Mouse ileum at seven versus five weeks of Schistosoma mansoni infection

Female C57BL/6 mice were infected through the skin with Schistosoma mansoni cercariae, and their ileum was sampled at five and seven weeks. Egg laying by paired worms in the mesenteric veins begins around week five. By week seven, eggs are migrating through the intestinal wall and the acute inflammatory phase peaks. Tissue was fixed in methanol/DMSO and paraffin-embedded before protein extraction.

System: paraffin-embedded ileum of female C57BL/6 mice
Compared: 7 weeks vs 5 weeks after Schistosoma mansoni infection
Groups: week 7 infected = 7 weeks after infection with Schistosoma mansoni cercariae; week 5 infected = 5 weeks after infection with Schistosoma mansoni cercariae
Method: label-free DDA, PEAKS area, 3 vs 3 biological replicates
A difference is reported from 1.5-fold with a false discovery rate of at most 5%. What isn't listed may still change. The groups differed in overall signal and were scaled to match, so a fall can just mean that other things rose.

Of 979 proteins tested, 32 were higher and 4 lower in “week 7 infected” than in “week 5 infected”.

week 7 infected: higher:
gene,name,factor,consistent replicates
Mcpt1,Mast cell protease 1,400x,3/3
Ighm,Immunoglobulin heavy constant mu,170x,3/3
Epx,Eosinophil peroxidase,48x,3/3
Ang4,Angiogenin-4,17x,3/3
Anxa1,Annexin A1,6.5x,3/3
Ighg1,Immunoglobulin heavy constant gamma 1 (G1m marker),6.3x,3/3
Clca1,Calcium-activated chloride channel regulator 1,5.2x,3/3
Fn1,Fibronectin,5x,3/3
G6pdx,Glucose-6-phosphate 1-dehydrogenase X,4x,3/3
Serpinh1,Serpin H1,3.9x,3/3
Lgals1,Galectin-1,3.5x,3/3
Flnb,Filamin-B,3.1x,3/3
Tnc,Tenascin,3x,3/3
Muc2,Mucin-2,2.9x,3/3
Tgm2,Protein-glutamine gamma-glutamyltransferase 2,2.3x,3/3
Ahnak,AHNAK nucleoprotein,2.1x,3/3

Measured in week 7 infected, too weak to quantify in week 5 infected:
gene,protein,replicates detected
Mcpt2,Mast cell protease 2,3/3
Arg1,Arginase-1,3/3
Ear6,Ear6 protein,3/3
Rbp2,Retinol-binding protein 2,3/3
Ear10,Eosinophil-associated ribonuclease 10,3/3
Ear2,Eosinophil cationic protein 2,3/3
Chil3,Chitinase-like protein 3,3/3
Alox15,Polyunsaturated fatty acid lipoxygenase ALOX15,3/3
Fgb,Fibrinogen beta chain,3/3
Rac2,Ras-related C3 botulinum toxin substrate 2,3/3
Gsdmc2,Gasdermin-C2,3/3
Ighv4-1,Immunoglobulin heavy variable 4-1,3/3
Ddb1,DNA damage-binding protein 1,3/3
Hsd11b1,11-beta-hydroxysteroid dehydrogenase 1,3/3
Pccb,Propionyl-CoA carboxylase beta chain mitochondrial,3/3
Clic4,Chloride intracellular channel protein 4,3/3

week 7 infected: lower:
symbol,protein,factor,consistent replicates
Sec11c,Signal peptidase complex catalytic subunit SEC11C,13x,2/2
Aldh9a1,4-trimethylaminobutyraldehyde dehydrogenase,4.1x,3/3
Gsn,Gelsolin,2.6x,3/3
Anpep,Aminopeptidase N,2.4x,3/3

The rise from week five to week seven is dominated by mast cell proteases 1 and 2, eosinophil granule proteins, and the alternatively activated macrophage markers arginase-1 and chitinase-like protein 3. Immunoglobulin mu and gamma-1 heavy chains also increase, consistent with an escalating type 2 and antibody response as eggs pass through the gut wall. The goblet and Paneth cell products angiogenin-4, CLCA1 and mucin-2 also increase.